ldhA (D-lactate dehydrogenase) in Escherichia coli [P52643]

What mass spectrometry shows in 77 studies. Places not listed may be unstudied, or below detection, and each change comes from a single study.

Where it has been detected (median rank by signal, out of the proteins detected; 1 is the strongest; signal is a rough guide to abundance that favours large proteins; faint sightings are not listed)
cultured cells (Escherichia coli with Escherichia phage hildybeyeler) [rank 380 of 2400 (1 study)]
biofilm [rank 420 of 2100 (2 studies, 350 to 490)]
cultured cells (Escherichia coli with Eggerthella lenta) [rank 350 of 1300 (1 study)]
cultured cells [rank 460 of 1600 (67 studies, middle half 330 to 580)]
cultured cells (Escherichia coli with Escherichia virus T7) [rank 600 of 2700 (1 study)]
cultured cells (Escherichia coli with Piromyces finnis) [rank 540 of 1600 (1 study)]
adhered cells [rank 460 of 1000 (1 study)]
SNU-C5 cells (Homo sapiens with Escherichia coli) [rank 5200 of 9100 (1 study)]

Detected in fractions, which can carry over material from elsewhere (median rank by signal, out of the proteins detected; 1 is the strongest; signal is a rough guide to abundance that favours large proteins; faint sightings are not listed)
cultured cells, soluble high molecular weight fraction [rank 240 of 1800 (1 study)]
cultured cells, soluble fraction [rank 350 of 2100 (1 study)]
cultured cells, extracellular vesicles [rank 210 of 750 (1 study)]
cultured cells, insoluble fraction [rank 430 of 2100 (1 study)]
culture medium (Escherichia phage lambda with Escherichia coli) [rank 430 of 1500 (1 study)]

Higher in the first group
Escherichia coli cells; pta mutant vs wild type: 2.4-fold (n=3)
Escherichia coli MG1655 cells grown in LB; dnaKJ deletion vs wild type: 5.6-fold (n=2)
Escherichia coli MG1655 cells grown in LB; dnaKJ and lon deletion vs wild type: 6.6-fold (n=2)
Escherichia coli K-12 cells; editing-deficient IleRS vs wild-type IleRS, both with clpB deletion and valine added: 2.6-fold (n=4)
Escherichia coli K-12 cells; editing-deficient IleRS vs wild-type IleRS, both with clpB deletion and norvaline added: 2.5-fold (n=4)
Escherichia coli K-12 cells; valine added vs no addition, editing-deficient IleRS with clpB deletion: 2.5-fold (n=4)
Escherichia coli K-12 cells; norvaline added vs no addition, editing-deficient IleRS with clpB deletion: 2.5-fold (n=4); this study has 2 more such comparisons
Escherichia coli K-12 DH5α cells grown in M9LB medium; early stationary phase vs exponential phase: 2.4-fold (n=3)
OOPS interphase (protein-RNA adducts) from UV-cross-linked Escherichia coli K-12 DH5α cells grown in M9LB medium; early stationary phase vs exponential phase: 2.3-fold (n=3)
Escherichia coli clinical isolate FI14 cultures in LB medium; recA deletion vs wild type, both treated with ciprofloxacin: 1.6-fold (n=6)
soluble fraction of E. coli delta metC cells grown in minimal medium to stationary phase; Resc4 expression vs natural metC expression: 2-fold (n=3)
engineered E. coli strain MX203 cultures; 0.5 mM IPTG vs no IPTG, phaB plasmid: 1.8-fold (n=3)

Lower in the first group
Escherichia coli K-12 cells growing in LB; 90 min outgrowth vs stationary phase (0 min): 2.6-fold (n=2)
extraintestinal pathogenic Escherichia coli strain UTI89 grown in LB to mid-log phase; MiaA overexpression vs empty vector, both with 1 mM IPTG: 7.4-fold (n=3)
Escherichia coli K-12 DH5α cells grown in M9LB medium; exponential phase vs lag phase: 1.4-fold (n=3)
Escherichia coli K-12 MG1655 cells grown in Gutnick minimal medium and nitrogen-starved for 24 h; hfq deletion vs wild type: 1.8-fold (n=3)
Escherichia coli ATCC 25922 grown to early stationary phase in Mueller-Hinton broth; nitroxoline-resistant mutant M10 vs wild type: 2.3-fold (n=4)
Escherichia coli BW25113 cells grown anaerobically in LB with nitrate; mnmA deletion vs wild type: 1.5-fold (n=3)
Escherichia coli K-12 MG1655 cultures in minimal medium; 0.95 mM glyphosate from start (chronic) vs vehicle control: 2.4-fold (n=3)
engineered formatotrophic Escherichia coli K4 strains; evolved K4Me2 vs K4e parental strain: 1.6-fold (n=3)

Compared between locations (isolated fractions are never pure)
Escherichia coli K-12 MG1655 cells grown in LB to early stationary phase; Tris/Triton X-100-soluble fraction vs Tris-soluble fraction: quantified only in Tris-soluble (n=3)
Escherichia coli cultured cells; outer membrane vesicles vs parent whole bacteria: 3.4-fold lower (n=3)